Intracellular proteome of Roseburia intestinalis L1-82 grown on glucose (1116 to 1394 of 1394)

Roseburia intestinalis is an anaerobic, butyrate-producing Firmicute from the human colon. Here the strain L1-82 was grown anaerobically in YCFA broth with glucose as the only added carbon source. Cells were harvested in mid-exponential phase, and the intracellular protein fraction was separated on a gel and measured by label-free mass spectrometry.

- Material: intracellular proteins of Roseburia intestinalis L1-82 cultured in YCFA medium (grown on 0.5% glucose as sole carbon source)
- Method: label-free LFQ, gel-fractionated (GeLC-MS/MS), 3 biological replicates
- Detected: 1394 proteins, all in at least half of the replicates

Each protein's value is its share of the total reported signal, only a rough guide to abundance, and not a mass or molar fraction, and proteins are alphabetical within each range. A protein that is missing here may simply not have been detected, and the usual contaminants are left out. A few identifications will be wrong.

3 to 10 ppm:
abn2 (Extracellular endo-alpha-(1->5)-L-arabinanase 2); adk (Adenylate kinase); aplIR (BsuBI/PstI restriction endonuclease domain protein); argD (Acetylornithine aminotransferase); argJ (Arginine biosynthesis bifunctional protein ArgJ); aroA (3-phosphoshikimate 1-carboxyvinyltransferase); aspC_2 (Aminotransferase); axe2 (Acetylxylan esterase); cbpA_2 (Cellobiose phosphorylase); cheY_2 (Stage 0 sporulation protein A homolog); clpB (Chaperone protein ClpB); cobD_4 (Aminotransferase, class I/II); cobM (Precorrin-4 C(11)-methyltransferase); cycB_2 (ABC transporter, solute-binding protein); cytR_1 (HTH-type transcriptional repressor CytR); cytR_2 (HTH-type transcriptional repressor CytR); divIB (Cell division protein DivIB).
dtd (D-aminoacyl-tRNA deacylase); fabD (Malonyl CoA-acyl carrier protein transacylase); ffh (Signal recognition particle protein); flgK (Flagellar hook-associated protein 1); flhF (Flagellar biosynthesis protein FlhF); fliP (Flagellar biosynthetic protein FliP); flr_2 (Flavin reductase-like protein); fmt (Methionyl-tRNA formyltransferase); frr (Ribosome-recycling factor); ftsZ (Cell division protein FtsZ); fucA (Class II Aldolase and Adducin domain protein); fucO (Lactaldehyde reductase); galE (UDP-glucose 4-epimerase); glpP (Glycerol uptake operon antiterminator regulatory protein); gmk (Guanylate kinase); gph_1 (HAD hydrolase, family IA, variant 1); hflX (GTPase HflX).
hom (Homoserine dehydrogenase); htrA_1 (Serine protease Do-like HtrA); hydF (Hydrogenase maturation GTPase HydF); idi (Hydrolase, NUDIX family); infA (Translation initiation factor IF-1); lgt (Phosphatidylglycerol--prolipoprotein diacylglyceryl transferase); luxS (S-ribosylhomocysteine lyase); lytC_2 (N-acetylmuramoyl-L-alanine amidase); maf (dTTP/UTP pyrophosphatase); mltF (Membrane-bound lytic murein transglycosylase F); mntR (Iron dependent repressor DNA binding domain protein); moaC (Cyclic pyranopterin monophosphate synthase); mog (Molybdenum cofactor synthesis domain protein); mtnA (Methylthioribose-1-phosphate isomerase); murA (UDP-N-acetylglucosamine 1-carboxyvinyltransferase); murC (UDP-N-acetylmuramate--L-alanine ligase); murL (UDP-N-acetyl-alpha-D-muramoyl-L-alanyl-L-glutamate epimerase).
mutL (DNA mismatch repair protein MutL); nadC (Probable nicotinate-nucleotide pyrophosphorylase [carboxylating]); nagA (N-acetylglucosamine-6-phosphate deacetylase); nagB (Glucosamine-6-phosphate deaminase); nth (Endonuclease III); nusB (Transcription antitermination protein NusB); nusG (Transcription termination/antitermination protein NusG); opuBA_1 (ABC transporter, ATP-binding protein); panC (Pantothenate synthetase); parB (Chromosome-partitioning protein ParB); patA_4 (Aminotransferase); patB_2 (cysteine-S-conjugate beta-lyase); pdxT (Pyridoxal 5'-phosphate synthase subunit PdxT); pepT (Peptidase T); pfkB (Tagatose-6-phosphate kinase); pflA (Pyruvate formate-lyase-activating enzyme); phoR_1 (histidine kinase).
prfA (Peptide chain release factor 1); prmA (Ribosomal protein L11 methyltransferase); pspA (Phosphoglycerate mutase family protein); psuK (Kinase, PfkB family); ptsH_1 (Phosphocarrier protein HPr); purM (Phosphoribosylformylglycinamidine cyclo-ligase); queA (S-adenosylmethionine:tRNA ribosyltransferase-isomerase); radA (DNA repair protein RadA); rbfA (Ribosome-binding factor A); recF_3 (DNA replication and repair protein RecF); resE_5 (histidine kinase); rfbC (dTDP-4-dehydrorhamnose 3,5-epimerase); ribD_2 (Cytidine and deoxycytidylate deaminase zinc-binding region); RIL182_00081 (Zinc-ribbon domain-containing protein); RIL182_00243 (Beta-galactosidase trimerisation domain-containing protein); RIL182_00326 (Probable nitronate monooxygenase); RIL182_00398 (Molybdopterin molybdenumtransferase).
RIL182_00502 (Toxin-antitoxin system, toxin component, PIN family); RIL182_00539 (PD-(D/E)XK nuclease family transposase); RIL182_00620 (Tim44-like domain-containing protein); RIL182_00766 (Glycosyltransferase, group 1 family protein); RIL182_00788 (Endonuclease GajA/Old nuclease/RecF-like AAA domain-containing protein); RIL182_01030 (DNA-binding helix-turn-helix protein); RIL182_01075 (Uncharacterized protein); RIL182_01114 (ABC transporter, solute-binding protein); RIL182_01193 (Uncharacterized protein); RIL182_01350 (DUF1016 domain-containing protein); RIL182_01426 (Murein transglycosylase); RIL182_01641 (SEC-C domain-containing protein); RIL182_01729 (Alkaline shock protein 23); RIL182_01766 (ABC transporter, solute-binding protein); RIL182_02227 (Uncharacterized protein); RIL182_02304 (Bacterial Ig-like domain-containing protein); RIL182_02335 (Uncharacterized protein).
RIL182_02409 (Solute-binding protein); RIL182_02584 (Putative TIGR00725 family protein); RIL182_02767 (DUF1911 domain-containing protein); RIL182_02774 (Gp5/Type VI secretion system Vgr protein OB-fold domain-containing protein); RIL182_02935 (Peptidase S54 rhomboid domain-containing protein); RIL182_02982 (Oligoendopeptidase, M3 family); RIL182_03059 (Acetyltransferase, GNAT family); RIL182_03097 (PIN-like domain-containing protein); RIL182_03204 (Alpha amylase, catalytic domain protein); RIL182_03213 (Replication-associated recombination protein A); RIL182_03329 (DUF975 family protein); RIL182_03505 (Putative component of 'biosynthetic module' domain-containing protein); RIL182_03557 (Caspase domain protein); RIL182_03655 (DNA-binding helix-turn-helix protein); RIL182_03679 (Flagellar capping protein); RIL182_03684 (AAA-ATPase-like domain-containing protein); RIL182_03707 (CDP-glycerol:poly(Glycerophosphate) glycerophosphotransferase).
RIL182_03864 (Phospholipase, patatin family); rimM (Ribosome maturation factor RimM); rimO (Ribosomal protein uS12 methylthiotransferase RimO); rluD_1 (Pseudouridine synthase); ROSINTL182_05105 (Peptidase family M41); ROSINTL182_05230 (Histidine triad domain protein); ROSINTL182_05262 (Stage 0 sporulation protein A homolog); ROSINTL182_05284 (Phosphocarrier, HPr family); ROSINTL182_05428 (RiboL-PSP-HEPN domain-containing protein); ROSINTL182_05596 (Uncharacterized protein); ROSINTL182_05769 (Acyltransferase 3 domain-containing protein); ROSINTL182_05825 (Papain family cysteine protease); ROSINTL182_05838 (Peptidase, U32 family); ROSINTL182_05882 (Mannitol dehydrogenase domain protein); ROSINTL182_05905 (Glycosyl hydrolase, family 88); ROSINTL182_06070 (ABC transporter, permease protein); ROSINTL182_06129 (Cytidylate kinase).
ROSINTL182_06144 (DnaD domain protein); ROSINTL182_06210 (Cys-tRNA(Pro)/Cys-tRNA(Cys) deacylase); ROSINTL182_06223 (Hydrogenase maturation factor); ROSINTL182_06262 (Phosphoesterase); ROSINTL182_06294 (Acetyltransferase, GNAT family); ROSINTL182_06353 (Aldose 1-epimerase); ROSINTL182_06363 (Orn/DAP/Arg decarboxylase 2 N-terminal domain-containing protein); ROSINTL182_06386 (Alpha-N-arabinofuranosidase 1 domain protein); ROSINTL182_06590 (ABC transporter substrate binding protein); ROSINTL182_06604 (UvrABC system protein B); ROSINTL182_06669 (ROK family protein); ROSINTL182_06750 (Putative threonine-phosphate decarboxylase); ROSINTL182_06790 (HAD hydrolase, family IA, variant 3); ROSINTL182_06864 (Transglutaminase-like domain-containing protein); ROSINTL182_06918 (Diguanylate cyclase (GGDEF) domain protein); ROSINTL182_06955 (Probable multidrug resistance protein NorM); ROSINTL182_07087 (Circadian input-output histidine kinase CikA).
ROSINTL182_07246 (Glycosyltransferase, group 1 family protein); ROSINTL182_07270 (PA domain protein); ROSINTL182_07292 (Putative dihydroxy-acid dehydratase); ROSINTL182_07371 (Type IV pilus assembly protein PilZ); ROSINTL182_07544 (Site-specific recombinase, phage integrase family); ROSINTL182_07574 (Diguanylate cyclase (GGDEF) domain protein); ROSINTL182_07586 (GDSL-like protein); ROSINTL182_07734 (Iron hydrogenase large subunit C-terminal domain-containing protein); ROSINTL182_07821 (Oxidoreductase, short chain dehydrogenase/reductase family protein); ROSINTL182_07869 (RNA-directed DNA polymerase); ROSINTL182_07935 (Putative methionine--tRNA ligase, beta subunit); ROSINTL182_07953 (SpoIID/LytB domain protein); ROSINTL182_08003 (NlpC/P60 family protein); ROSINTL182_08018 (Transketolase, C-terminal domain protein); ROSINTL182_08258 (Twitching motility protein PilT); ROSINTL182_08407 (Leucine-rich repeat domain-containing protein); ROSINTL182_08525 (DUF1016 domain-containing protein).
ROSINTL182_08557 (Glycosylase); ROSINTL182_08619 (Uncharacterized protein); ROSINTL182_08624 (DUF2179 domain-containing protein); ROSINTL182_08830 (Polysaccharide deacetylase); ROSINTL182_08844 (Bifunctional chorismate mutase/prephenate dehydratase); ROSINTL182_09302 (ABC transporter, ATP-binding protein); ROSINTL182_09575 (DNA-binding helix-turn-helix protein); rpsJ (Small ribosomal subunit protein uS10); rsgA (Small ribosomal subunit biogenesis GTPase RsgA); rsmG (Ribosomal RNA small subunit methyltransferase G); sacC (Glycosyl hydrolase family 32); scrR (Sucrose operon repressor); selD (Selenide, water dikinase); sleB_3 (SH3 domain protein); speA_2 (Arginine decarboxylase); tagH_2 (ABC transporter, ATP-binding protein); tkt (Transketolase).
ttdA_1 (Hydrolyase, tartrate alpha subunit/fumarate domain protein, Fe-S type); ubiE_1 (Methyltransferase domain protein); wbbI (Beta-1,6-galactofuranosyltransferase WbbI); xseA (Exodeoxyribonuclease 7 large subunit); xth (Exodeoxyribonuclease III); ybiT_2 (ABC transporter ATP-binding protein YbiT); ybiT_3 (ABC transporter ATP-binding protein YbiT); ychF (Ribosome-binding ATPase YchF); yeeO_6 (FMN/FAD exporter YeeO); yesS (Stage 0 sporulation protein A homolog); yfiC_1 (site-specific DNA-methyltransferase (adenine-specific)); ykvP_5 (Spore protein YkvP); yteP_1 (ABC transporter, permease protein); yvcJ (Nucleotide-binding protein YvcJ).

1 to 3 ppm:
araQ_1 (ABC transporter, permease protein); araQ_3 (ABC transporter, permease protein); cdsA (Phosphatidate cytidylyltransferase); cobA (Siroheme synthase); cobD (Cobalamin biosynthesis protein CobD); cph2_1 (Diguanylate cyclase (GGDEF) domain protein); dapF (Diaminopimelate epimerase); eno (Enolase); ettA (ABC transporter, ATP-binding protein); gatC (Aspartyl/glutamyl-tRNA(Asn/Gln) amidotransferase subunit C); guaD (Guanine deaminase); hisC (Histidinol-phosphate aminotransferase); hisF (Imidazole glycerol phosphate synthase subunit HisF); hisK (Histidinol-phosphatase); hpt (Hypoxanthine phosphoribosyltransferase); hslO (33 kDa chaperonin); ksgA (Ribosomal RNA small subunit methyltransferase A).
mfd (Transcription-repair-coupling factor); mgsA (Methylglyoxal synthase); minC (Probable septum site-determining protein MinC); murB (UDP-N-acetylenolpyruvoylglucosamine reductase); panT (Pantothenate transporter PanT); polC_1 (DNA polymerase III PolC-type); pucA (Putative xanthine dehydrogenase accessory protein XdhC); pyrF (Orotidine 5'-phosphate decarboxylase); RIL182_00869 (Putative sensor histidine kinase VirS); RIL182_00909 (Bacterial group 3 Ig-like protein); RIL182_01090 (1,4-beta-xylanase); RIL182_01165 (Bifunctional phosphatase/peptidyl-prolyl cis-trans isomerase); RIL182_01181 (Stage 0 sporulation protein A homolog); RIL182_01188 (Glycosyl hydrolase, family 43); RIL182_01202 (CAAX amino terminal protease family protein); RIL182_01327 (Uncharacterized protein); RIL182_01380 (Uncharacterized protein).
RIL182_01434 (Uncharacterized protein); RIL182_01630 (DegV domain-containing protein); RIL182_01928 (Pyridoxal phosphate homeostasis protein); RIL182_02106 (Biotin-requiring enzyme); RIL182_02279 (Mu-Gam protein, DNA end protection); RIL182_02359 (ABC transporter, solute-binding protein); RIL182_03190 (Serine proteinase inhibitor); RIL182_03362 (YqeY-like protein); RIL182_03525 (Dynamin N-terminal domain-containing protein); RIL182_03796 (ABC transporter, solute-binding protein); RIL182_03879 (SCP2 domain-containing protein); RIL182_03896 (Hydrid cluster protein-associated redox disulfide domain protein); RIL182_04053 (AbiEi antitoxin N-terminal domain-containing protein); ROSINTL182_05478 (ABC transporter, permease protein); ROSINTL182_05899 (Asp23/Gls24 family envelope stress response protein); ROSINTL182_06324 (Putative replicative DNA helicase); ROSINTL182_06450 (DUF327 domain-containing protein).
ROSINTL182_06787 (Multidrug export protein MepA); ROSINTL182_06888 (3-isopropylmalate dehydrogenase); ROSINTL182_06895 (DUF1015 domain-containing protein); ROSINTL182_07353 (DNA-binding helix-turn-helix protein); ROSINTL182_07660 (Uncharacterized protein); ROSINTL182_08031 (Uncharacterized protein); ROSINTL182_08052 (Type I restriction modification DNA specificity domain-containing protein); ROSINTL182_08740 (EDD domain protein, DegV family); ROSINTL182_08851 (PHP domain protein); ROSINTL182_09092 (Phosphoribulokinase/uridine kinase domain-containing protein); ROSINTL182_09093 (Phosphoribulokinase/uridine kinase family protein); ROSINTL182_09312 (Putative translation elongation factor G); ROSINTL182_09420 (NOL1/NOP2/sun family protein); rsmH (Ribosomal RNA small subunit methyltransferase H); sepF (Cell division protein SepF); suhB (Inositol-1-monophosphatase); walR_4 (Stage 0 sporulation protein A homolog).
yeiR_1 (CobW/P47K family protein).

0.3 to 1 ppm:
bglB_2 (Glycosyl hydrolase family 3 N-terminal domain protein); dnaG (DNA primase); inhA (DJ-1 family protein); ROSINTL182_06309 (Endosialidase); ROSINTL182_06388 (Putative esterase); ROSINTL182_07098 (Arylsulfatase); ROSINTL182_08894 (Putative glycogen debranching enzyme, archaeal type); smc_6 (Chromosome partition protein Smc).

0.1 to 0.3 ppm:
ROSINTL182_08617 (Flavodoxin).